Os07g0539100 (Beta-1,3-glucanase) in Oryza sativa

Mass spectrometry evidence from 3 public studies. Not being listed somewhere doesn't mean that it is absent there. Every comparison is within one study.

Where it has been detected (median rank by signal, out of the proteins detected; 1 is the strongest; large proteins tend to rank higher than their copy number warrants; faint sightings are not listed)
* seedling — #460 of 4200 (1 study)
* seed — #890 of 6000 (1 study)
* shoot (Oryza sativa with Rhizoctonia solani) — #2800 of 4300 (1 study)
* shoot — #3000 of 4300 (1 study)

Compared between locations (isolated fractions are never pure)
* seed vs leaf [Oryza sativa]: 1.8× lower (n=3)